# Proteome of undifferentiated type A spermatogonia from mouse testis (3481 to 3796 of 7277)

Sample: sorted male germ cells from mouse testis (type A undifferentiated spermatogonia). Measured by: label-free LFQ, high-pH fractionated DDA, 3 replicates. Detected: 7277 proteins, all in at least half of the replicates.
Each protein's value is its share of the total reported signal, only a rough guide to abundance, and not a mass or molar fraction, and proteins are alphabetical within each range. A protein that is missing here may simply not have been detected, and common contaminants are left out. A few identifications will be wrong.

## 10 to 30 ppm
{"gene": "Abcb8", "name": "Mitochondrial potassium channel ATP-binding subunit"}
{"gene": "Abhd16a", "name": "Phosphatidylserine lipase ABHD16A"}
{"gene": "Abitram", "name": "Protein Abitram"}
{"gene": "Acaa1b", "name": "3-ketoacyl-CoA thiolase B, peroxisomal"}
{"gene": "Ace", "name": "Angiotensin-converting enzyme"}
{"gene": "Acot1", "name": "Acyl-coenzyme A thioesterase 1"}
{"gene": "Acss1", "name": "Acetyl-coenzyme A synthetase 2-like, mitochondrial"}
{"gene": "Actr5", "name": "Actin-related protein 5"}
{"gene": "Agap1", "name": "Arf-GAP with GTPase, ANK repeat and PH domain-containing protein 1"}
{"gene": "Agpat1", "name": "1-acyl-sn-glycerol-3-phosphate acyltransferase alpha"}
{"gene": "Aif1", "name": "Allograft inflammatory factor 1"}
{"gene": "Akap10", "name": "A-kinase anchor protein 10, mitochondrial"}
{"gene": "Akr1b7", "name": "Aldo-keto reductase family 1 member B7"}
{"gene": "Alg10b", "name": "Dol-P-Glc:Glc(2)Man(9)GlcNAc(2)-PP-Dol alpha-1,2-glucosyltransferase"}
{"gene": "Anapc7", "name": "Anaphase-promoting complex subunit 7"}
{"gene": "Angel2", "name": "Protein angel homolog 2"}
{"gene": "Anxa3", "name": "Annexin A3"}
{"gene": "Arl1", "name": "ADP-ribosylation factor-like protein 1"}
{"gene": "Arl6ip1", "name": "ADP-ribosylation factor-like protein 6-interacting protein 1"}
{"gene": "Arsb", "name": "Arylsulfatase B"}
{"gene": "Asb9", "name": "Ankyrin repeat and SOCS box protein 9"}
{"gene": "Auh", "name": "Methylglutaconyl-CoA hydratase, mitochondrial"}
{"gene": "Baz1a", "name": "Bromodomain adjacent to zinc finger domain protein 1A"}
{"gene": "Bcap29", "name": "B-cell receptor-associated protein 29"}
{"gene": "Bcat2", "name": "Branched-chain-amino-acid aminotransferase, mitochondrial"}
{"gene": "Bccip", "name": "BRCA2 and CDKN1A-interacting protein"}
{"gene": "Becn1", "name": "Beclin-1"}
{"gene": "Bltp2", "name": "Bridge-like lipid transfer protein family member 2"}
{"gene": "Brap", "name": "BRCA1-associated protein"}
{"gene": "Brca1", "name": "Breast cancer type 1 susceptibility protein homolog"}
{"gene": "Brd7", "name": "Bromodomain-containing protein 7"}
{"gene": "Cactin", "name": "Splicing factor Cactin"}
{"gene": "Camkk2", "name": "Calcium/calmodulin-dependent protein kinase kinase 2"}
{"gene": "Camlg", "name": "Guided entry of tail-anchored proteins factor CAMLG"}
{"gene": "Cars2", "name": "Probable cysteine--tRNA ligase, mitochondrial"}
{"gene": "Cbfb", "name": "Core-binding factor subunit beta"}
{"gene": "Cbr4", "name": "3-oxoacyl-[acyl-carrier-protein] reductase"}
{"gene": "Ccm2", "name": "Cerebral cavernous malformations protein 2 homolog"}
{"gene": "Ccnb1", "name": "G2/mitotic-specific cyclin-B1"}
{"gene": "Ccny", "name": "Cyclin-Y"}
{"gene": "Cetn3", "name": "Centrin-3"}
{"gene": "Cfap300", "name": "Cilia- and flagella-associated protein 300"}
{"gene": "Chaf1b", "name": "Chromatin assembly factor 1 subunit B"}
{"gene": "Ciao3", "name": "Cytosolic iron-sulfur assembly component 3"}
{"gene": "Cmss1", "name": "Protein CMSS1"}
{"gene": "Cnot8", "name": "CCR4-NOT transcription complex subunit 8"}
{"gene": "Cntrl", "name": "Centriolin"}
{"gene": "Coil", "name": "Coilin"}
{"gene": "Col6a2", "name": "Collagen alpha-2(VI) chain"}
{"gene": "Coq8a", "name": "Atypical kinase COQ8A, mitochondrial"}
{"gene": "Cpox", "name": "Oxygen-dependent coproporphyrinogen-III oxidase, mitochondrial"}
{"gene": "Ctu2", "name": "Cytoplasmic tRNA 2-thiolation protein 2"}
{"gene": "Cutc", "name": "Copper homeostasis protein cutC homolog"}
{"gene": "Cwc25", "name": "Pre-mRNA-splicing factor CWC25 homolog"}
{"gene": "Cygb", "name": "Cytoglobin"}
{"gene": "Dbt", "name": "Lipoamide acyltransferase component of branched-chain alpha-keto acid dehydrogenase complex, mitochondrial"}
{"gene": "Dcp1b", "name": "mRNA-decapping enzyme 1B"}
{"gene": "Dctn3", "name": "Dynactin subunit 3"}
{"gene": "Dctn6", "name": "Dynactin subunit 6"}
{"gene": "Ddhd1", "name": "Phospholipase DDHD1"}
{"gene": "Dennd10", "name": "DENN domain-containing protein 10"}
{"gene": "Denr", "name": "Density-regulated protein"}
{"gene": "Depdc5", "name": "GATOR1 complex protein DEPDC5"}
{"gene": "Dna2", "name": "DNA replication ATP-dependent helicase/nuclease DNA2"}
{"gene": "Dnajc21", "name": "DnaJ homolog subfamily C member 21"}
{"gene": "Dnm3", "name": "Dynamin-3"}
{"gene": "Dph6", "name": "Diphthine--ammonia ligase"}
{"gene": "Dync2i2", "name": "Cytoplasmic dynein 2 intermediate chain 2"}
{"gene": "Eloa", "name": "Elongin-A"}
{"gene": "Emsy", "name": "BRCA2-interacting transcriptional repressor EMSY"}
{"gene": "Epha2", "name": "Ephrin type-A receptor 2"}
{"gene": "Ephx1", "name": "Epoxide hydrolase 1"}
{"gene": "Erlin1", "name": "Erlin-1"}
{"gene": "Ess2", "name": "Splicing factor ESS-2 homolog"}
{"gene": "Ethe1", "name": "Persulfide dioxygenase ETHE1, mitochondrial"}
{"gene": "Evl", "name": "Ena/VASP-like protein"}
{"gene": "Exoc8", "name": "Exocyst complex component 8"}
{"gene": "Exosc2", "name": "Exosome complex component RRP4"}
{"gene": "Exosc5", "name": "Exosome complex component RRP46"}
{"gene": "Exosc9", "name": "Exosome complex component RRP45"}
{"gene": "Faim", "name": "Fas apoptotic inhibitory molecule 1"}
{"gene": "Fanca", "name": "Fanconi anemia group A protein homolog"}
{"gene": "Fars2", "name": "Phenylalanine--tRNA ligase, mitochondrial"}
{"gene": "Fbxl19", "name": "F-box/LRR-repeat protein 19"}
{"gene": "Fbxo38", "name": "F-box only protein 38"}
{"gene": "Fbxo6", "name": "F-box only protein 6"}
{"gene": "Fdft1", "name": "Squalene synthase"}
{"gene": "Fermt3", "name": "Fermitin family homolog 3"}
{"gene": "Fgd1", "name": "FYVE, RhoGEF and PH domain-containing protein 1"}
{"gene": "Fhit", "name": "Bis(5'-adenosyl)-triphosphatase"}
{"gene": "Fhod1", "name": "FH1/FH2 domain-containing protein 1"}
{"gene": "Flad1", "name": "FAD synthase"}
{"gene": "Flcn", "name": "Folliculin"}
{"gene": "Flot1", "name": "Flotillin-1"}
{"gene": "Focad", "name": "Focadhesin"}
{"gene": "Foxj3", "name": "Forkhead box protein J3"}
{"gene": "Fsaf1", "name": "40S small subunit processome assembly factor 1"}
{"gene": "Fsd1l", "name": "FSD1-like protein"}
{"gene": "Gcfc2", "name": "Intron Large complex component GCFC2"}
{"gene": "Gfpt2", "name": "Glutamine--fructose-6-phosphate aminotransferase [isomerizing] 2"}
{"gene": "Gle1", "name": "mRNA export factor GLE1"}
{"gene": "Gnas", "name": "Guanine nucleotide-binding protein G(s) subunit alpha isoforms XLas"}
{"gene": "Gpatch11", "name": "G patch domain-containing protein 11"}
{"gene": "Gpcpd1", "name": "Glycerophosphocholine phosphodiesterase GPCPD1"}
{"gene": "Gphn", "name": "Gephyrin"}
{"gene": "Gpn1", "name": "GPN-loop GTPase 1"}
{"gene": "Grcc10", "name": "Protein C10"}
{"gene": "Gspt2", "name": "Eukaryotic peptide chain release factor GTP-binding subunit ERF3B"}
{"gene": "Gsta3", "name": "Glutathione S-transferase A3"}
{"gene": "Gstk1", "name": "Glutathione S-transferase kappa 1"}
{"gene": "Gtf3c2", "name": "General transcription factor 3C polypeptide 2"}
{"gene": "Gucy1a1", "name": "Guanylate cyclase soluble subunit alpha-1"}
{"gene": "H6pd", "name": "GDH/6PGL endoplasmic bifunctional protein"}
{"gene": "Haus3", "name": "HAUS augmin-like complex subunit 3"}
{"gene": "Heatr5a", "name": "HEAT repeat-containing protein 5A"}
{"gene": "Hif1an", "name": "Hypoxia-inducible factor 1-alpha inhibitor"}
{"gene": "Hikeshi", "name": "Protein Hikeshi"}
{"gene": "Hmgn5", "name": "High mobility group nucleosome-binding domain-containing protein 5"}
{"gene": "Htra2", "name": "Serine protease HTRA2, mitochondrial"}
{"gene": "Ibtk", "name": "Inhibitor of Bruton tyrosine kinase"}
{"gene": "Isg20l2", "name": "Interferon-stimulated 20 kDa exonuclease-like 2"}
{"gene": "Itpk1", "name": "Inositol-tetrakisphosphate 1-kinase"}
{"gene": "Jmjd7", "name": "Bifunctional peptidase and (3S)-lysyl hydroxylase Jmjd7"}
{"gene": "Kdm2b", "name": "Lysine-specific demethylase 2B"}
{"gene": "Khdc4", "name": "KH homology domain-containing protein 4"}
{"gene": "Kiaa2013", "name": "Uncharacterized protein KIAA2013"}
{"gene": "Kif1b", "name": "Kinesin-like protein KIF1B"}
{"gene": "Kif5a", "name": "Kinesin heavy chain isoform 5A"}
{"gene": "Kifbp", "name": "KIF-binding protein"}
{"gene": "Limk2", "name": "LIM domain kinase 2"}
{"gene": "Lims1/Lims2", "name": "LIM and senescent cell antigen-like-containing domain protein 1"}
{"gene": "Lin28a", "name": "Protein lin-28 homolog A"}
{"gene": "Llph", "name": "Protein LLP homolog"}
{"gene": "Map2", "name": "Microtubule-associated protein 2"}
{"gene": "Map2k7", "name": "Dual specificity mitogen-activated protein kinase kinase 7"}
{"gene": "Map4k2", "name": "Mitogen-activated protein kinase kinase kinase kinase 2"}
{"gene": "Mapk8", "name": "Mitogen-activated protein kinase 8"}
{"gene": "Marchf6", "name": "E3 ubiquitin-protein ligase MARCHF6"}
{"gene": "Mastl", "name": "Serine/threonine-protein kinase greatwall"}
{"gene": "Mcpt2", "name": "Mast cell protease 2"}
{"gene": "Med10", "name": "Mediator of RNA polymerase II transcription subunit 10"}
{"gene": "Med20", "name": "Mediator of RNA polymerase II transcription subunit 20"}
{"gene": "Med27", "name": "Mediator of RNA polymerase II transcription subunit 27"}
{"gene": "Med6", "name": "Mediator of RNA polymerase II transcription subunit 6"}
{"gene": "Med9", "name": "Mediator of RNA polymerase II transcription subunit 9"}
{"gene": "Mettl1", "name": "tRNA (guanine-N(7)-)-methyltransferase"}
{"gene": "Mlf2", "name": "Myeloid leukemia factor 2"}
{"gene": "Mlh1", "name": "DNA mismatch repair protein Mlh1"}
{"gene": "Mlst8", "name": "Target of rapamycin complex subunit LST8"}
{"gene": "Mms19", "name": "MMS19 nucleotide excision repair protein homolog"}
{"gene": "Mmut", "name": "Methylmalonyl-CoA mutase, mitochondrial"}
{"gene": "Mnd1", "name": "Meiotic nuclear division protein 1 homolog"}
{"gene": "Mob2", "name": "MOB kinase activator 2"}
{"gene": "Mphosph6", "name": "M-phase phosphoprotein 6"}
{"gene": "Mrpl11", "name": "Large ribosomal subunit protein uL11m"}
{"gene": "Mrpl14", "name": "Large ribosomal subunit protein uL14m"}
{"gene": "Mrpl21", "name": "Large ribosomal subunit protein bL21m"}
{"gene": "Mrpl23", "name": "Large ribosomal subunit protein uL23m"}
{"gene": "Mrps17", "name": "Small ribosomal subunit protein uS17m"}
{"gene": "Mrps2", "name": "Small ribosomal subunit protein uS2m"}
{"gene": "Mrps25", "name": "Small ribosomal subunit protein mS25"}
{"gene": "mt-Co3/Cerk", "name": "Cytochrome c oxidase subunit 3"}
{"gene": "Mtdh", "name": "Protein LYRIC"}
{"gene": "Mtfr1l", "name": "Mitochondrial fission regulator 1-like"}
{"gene": "Mtif2", "name": "Translation initiation factor IF-2, mitochondrial"}
{"gene": "Mtnd4", "name": "NADH-ubiquinone oxidoreductase chain 4"}
{"gene": "Mtpap", "name": "Poly(A) RNA polymerase, mitochondrial"}
{"gene": "Myo1e", "name": "Unconventional myosin-Ie"}
{"gene": "Myo6", "name": "Unconventional myosin-VI"}
{"gene": "N4bp1", "name": "NEDD4-binding protein 1"}
{"gene": "N4bp2l2", "name": "NEDD4-binding protein 2-like 2"}
{"gene": "Naa16", "name": "N-alpha-acetyltransferase 16, NatA auxiliary subunit"}
{"gene": "Naa40", "name": "N-alpha-acetyltransferase 40"}
{"gene": "Naga", "name": "Alpha-N-acetylgalactosaminidase"}
{"gene": "Nars2", "name": "Asparaginyl-tRNA synthetase"}
{"gene": "Ncf2", "name": "Neutrophil cytosol factor 2"}
{"gene": "Ncoa3", "name": "Nuclear receptor coactivator 3"}
{"gene": "Ndufb6", "name": "NADH dehydrogenase [ubiquinone] 1 beta subcomplex subunit 6"}
{"gene": "Necap2", "name": "Adaptin ear-binding coat-associated protein 2"}
{"gene": "Nemp1", "name": "Nuclear envelope integral membrane protein 1"}
{"gene": "Nfyc", "name": "Nuclear transcription factor Y subunit gamma"}
{"gene": "Ngly1", "name": "Peptide-N(4)-(N-acetyl-beta-glucosaminyl)asparagine amidase"}
{"gene": "Niban1", "name": "Protein Niban 1"}
{"gene": "Nipsnap3b", "name": "Protein NipSnap homolog 3B"}
{"gene": "Nle1", "name": "Notchless protein homolog 1"}
{"gene": "Nmes1", "name": "Normal mucosa of esophagus-specific gene 1 protein"}
{"gene": "Nob1", "name": "RNA-binding protein NOB1"}
{"gene": "Nqo2", "name": "Ribosyldihydronicotinamide dehydrogenase [quinone]"}
{"gene": "Nras", "name": "GTPase NRas"}
{"gene": "Nrf1", "name": "Nuclear respiratory factor 1"}
{"gene": "Nsmce3", "name": "Non-structural maintenance of chromosomes element 3 homolog"}
{"gene": "Nubp1", "name": "Cytosolic Fe-S cluster assembly factor NUBP1"}
{"gene": "Nudt9", "name": "ADP-ribose pyrophosphatase, mitochondrial"}
{"gene": "P3h1", "name": "Prolyl 3-hydroxylase 1"}
{"gene": "Paat", "name": "ATPase PAAT"}
{"gene": "Pan2", "name": "PAN2-PAN3 deadenylation complex catalytic subunit Pan2"}
{"gene": "Papolg", "name": "Poly(A) polymerase gamma"}
{"gene": "Pard6b", "name": "Partitioning defective 6 homolog beta"}
{"gene": "Pcnp", "name": "PEST proteolytic signal-containing nuclear protein"}
{"gene": "Pdcl3", "name": "Phosducin-like protein 3"}
{"gene": "Pdpk1", "name": "3-phosphoinositide-dependent protein kinase 1"}
{"gene": "Pdzd8", "name": "PDZ domain-containing protein 8"}
{"gene": "Pef1", "name": "Peflin"}
{"gene": "Pex13", "name": "Peroxisomal membrane protein PEX13"}
{"gene": "Pex16", "name": "Peroxisomal membrane protein PEX16"}
{"gene": "Phf23", "name": "PHD finger protein 23"}
{"gene": "Phkg2", "name": "Phosphorylase b kinase gamma catalytic chain, liver/testis isoform"}
{"gene": "Phrf1", "name": "PHD and RING finger domain-containing protein 1"}
{"gene": "Pias4", "name": "E3 SUMO-protein ligase PIAS4"}
{"gene": "Pir", "name": "Pirin"}
{"gene": "Pkn1", "name": "Serine/threonine-protein kinase N1"}
{"gene": "Pnpla7", "name": "Patatin-like phospholipase domain-containing protein 7"}
{"gene": "Pole4", "name": "DNA polymerase epsilon subunit 4"}
{"gene": "Polr2g", "name": "DNA-directed RNA polymerase II subunit RPB7"}
{"gene": "Polr2j", "name": "DNA-directed RNA polymerase II subunit RPB11"}
{"gene": "Polr3e", "name": "DNA-directed RNA polymerase III subunit RPC5"}
{"gene": "Polr3g", "name": "DNA-directed RNA polymerase III subunit RPC7"}
{"gene": "Pou2f1", "name": "POU domain, class 2, transcription factor 1"}
{"gene": "Ppp1r14b", "name": "Protein phosphatase 1 regulatory subunit 14B"}
{"gene": "Ppp1r18", "name": "Phostensin"}
{"gene": "Ppp3r1", "name": "Calcineurin subunit B type 1"}
{"gene": "Ppt1", "name": "Palmitoyl-protein thioesterase 1"}
{"gene": "Prkag2", "name": "5'-AMP-activated protein kinase subunit gamma-2"}
{"gene": "Prkra", "name": "Interferon-inducible double-stranded RNA-dependent protein kinase activator A"}
{"gene": "Prorp", "name": "Mitochondrial ribonuclease P catalytic subunit"}
{"gene": "Prorsd1", "name": "Prolyl-tRNA synthetase associated domain-containing protein 1"}
{"gene": "Prpf38a", "name": "Pre-mRNA-splicing factor 38A"}
{"gene": "Prr12", "name": "Proline-rich protein 12"}
{"gene": "Psme3ip1", "name": "PSME3-interacting protein"}
{"gene": "Ptrhd1", "name": "Putative peptidyl-tRNA hydrolase PTRHD1"}
{"gene": "Pygm", "name": "Glycogen phosphorylase, muscle form"}
{"gene": "Q6PIU9", "name": "Uncharacterized protein FLJ45252 homolog"}
{"gene": "Q8VCE4", "name": "Uncharacterized protein C9orf40 homolog"}
{"gene": "Qprt", "name": "Nicotinate-nucleotide pyrophosphorylase [carboxylating]"}
{"gene": "Qrsl1", "name": "Glutamyl-tRNA(Gln) amidotransferase subunit A, mitochondrial"}
{"gene": "Rabgef1", "name": "Rab5 GDP/GTP exchange factor"}
{"gene": "Rad17", "name": "Cell cycle checkpoint protein RAD17"}
{"gene": "Rad54b", "name": "DNA repair and recombination protein RAD54B"}
{"gene": "Rapgef2", "name": "Rap guanine nucleotide exchange factor 2"}
{"gene": "Rasa2", "name": "Ras GTPase-activating protein 2"}
{"gene": "Rasa3", "name": "Ras GTPase-activating protein 3"}
{"gene": "Rbm34", "name": "RNA-binding protein 34"}
{"gene": "Rbpms", "name": "RNA-binding protein with multiple splicing"}
{"gene": "Ric8a", "name": "Chaperone Ric-8A"}
{"gene": "Rigi", "name": "Antiviral innate immune response receptor RIG-I"}
{"gene": "Rnf214", "name": "RING finger protein 214"}
{"gene": "Rpp25l", "name": "Ribonuclease P protein subunit p25-like protein"}
{"gene": "Rps19bp1", "name": "Active regulator of SIRT1"}
{"gene": "Scrn2", "name": "Secernin-2"}
{"gene": "Septin6", "name": "Septin-6"}
{"gene": "Sh2b1", "name": "SH2B adapter protein 1"}
{"gene": "Shc1", "name": "SHC-transforming protein 1"}
{"gene": "Shcbp1", "name": "SHC SH2 domain-binding protein 1"}
{"gene": "Sipa1", "name": "Signal-induced proliferation-associated protein 1"}
{"gene": "Sipa1l1", "name": "Signal-induced proliferation-associated 1-like protein 1"}
{"gene": "Sirt6", "name": "NAD-dependent protein deacylase sirtuin-6"}
{"gene": "Slc38a10", "name": "Solute carrier family 38 member 10"}
{"gene": "Smarca2", "name": "SWI/SNF-related matrix-associated actin-dependent regulator of chromatin subfamily A member 2"}
{"gene": "Smarcal1", "name": "SWI/SNF-related matrix-associated actin-dependent regulator of chromatin subfamily A-like protein 1"}
{"gene": "Smg8", "name": "Nonsense-mediated mRNA decay factor SMG8"}
{"gene": "Sntb2", "name": "Beta-2-syntrophin"}
{"gene": "Spart", "name": "Spartin"}
{"gene": "Strn3", "name": "Striatin-3"}
{"gene": "Stxbp3", "name": "Syntaxin-binding protein 3"}
{"gene": "Suox", "name": "Sulfite oxidase, mitochondrial"}
{"gene": "Synj1", "name": "Synaptojanin-1"}
{"gene": "Szrd1", "name": "SUZ RNA-binding domain-containing"}
{"gene": "Tab1", "name": "TGF-beta-activated kinase 1 and MAP3K7-binding protein 1"}
{"gene": "Taf10", "name": "Transcription initiation factor TFIID subunit 10"}
{"gene": "Taf2", "name": "Transcription initiation factor TFIID subunit 2"}
{"gene": "Tanc1", "name": "Protein TANC1"}
{"gene": "Taok1", "name": "Serine/threonine-protein kinase TAO1"}
{"gene": "Tax1bp3", "name": "Tax1-binding protein 3"}
{"gene": "Tbc1d10a", "name": "TBC1 domain family member 10A"}
{"gene": "Tbc1d13", "name": "TBC1 domain family member 13"}
{"gene": "Tbc1d8b", "name": "TBC1 domain family member 8B"}
{"gene": "Terf2ip", "name": "Telomeric repeat-binding factor 2-interacting protein 1"}
{"gene": "Tex19.2", "name": "Testis-expressed protein 19.2"}
{"gene": "Timm17b", "name": "Mitochondrial import inner membrane translocase subunit Tim17-B"}
{"gene": "Tle4", "name": "Transducin-like enhancer protein 4"}
{"gene": "Tmco1", "name": "Calcium load-activated calcium channel"}
{"gene": "Tmem33", "name": "Transmembrane protein 33"}
{"gene": "Tmem41b", "name": "Transmembrane protein 41B"}
{"gene": "Tnrc6a", "name": "Trinucleotide repeat-containing gene 6A protein"}
{"gene": "Tnrc6c", "name": "Trinucleotide repeat-containing gene 6C protein"}
{"gene": "Tonsl", "name": "Tonsoku-like protein"}
{"gene": "Trappc13", "name": "Trafficking protein particle complex subunit 13"}
{"gene": "Trim27", "name": "Zinc finger protein RFP"}
{"gene": "Trip10", "name": "Cdc42-interacting protein 4"}
{"gene": "Trmt61a", "name": "tRNA (adenine(58)-N(1))-methyltransferase catalytic subunit TRMT61A"}
{"gene": "Tsc1", "name": "Hamartin"}
{"gene": "Tsc2", "name": "Tuberin"}
{"gene": "Tsen34", "name": "tRNA-splicing endonuclease subunit Sen34"}
{"gene": "Ttc5", "name": "Tetratricopeptide repeat protein 5"}
{"gene": "Tti1", "name": "TELO2-interacting protein 1 homolog"}
{"gene": "Uba5", "name": "Ubiquitin-like modifier-activating enzyme 5"}
{"gene": "Ubac1", "name": "Ubiquitin-associated domain-containing protein 1"}
{"gene": "Use1", "name": "Vesicle transport protein USE1"}
{"gene": "Usp36", "name": "Ubiquitin carboxyl-terminal hydrolase 36"}
{"gene": "Utp14b", "name": "U3 small nucleolar RNA-associated protein 14 homolog B"}
{"gene": "Vma22", "name": "Vacuolar ATPase assembly protein VMA22"}
{"gene": "Vps37a", "name": "Vacuolar protein sorting-associated protein 37A"}
{"gene": "Vps4a", "name": "Vacuolar protein sorting-associated protein 4A"}
{"gene": "Wbp2", "name": "WW domain-binding protein 2"}
{"gene": "Wdr19", "name": "WD repeat-containing protein 19"}
{"gene": "Wdr73", "name": "Integrator complex assembly factor WDR73"}
{"gene": "Wdr91", "name": "WD repeat-containing protein 91"}
{"gene": "Wipf2", "name": "WAS/WASL-interacting protein family member 2"}
{"gene": "Xpc", "name": "DNA repair protein complementing XP-C cells homolog"}
{"gene": "Xrcc4", "name": "DNA repair protein XRCC4"}
{"gene": "Yeats4", "name": "YEATS domain-containing protein 4"}
{"gene": "Zc3h13", "name": "Zinc finger CCCH domain-containing protein 13"}
{"gene": "Znf148", "name": "Zinc finger protein 148"}
{"gene": "Znf593", "name": "Zinc finger protein 593"}
{"gene": "Zscan21", "name": "Zinc finger and SCAN domain-containing protein 21"}
{"gene": "Zyg11a", "name": "Protein zyg-11 homolog A"}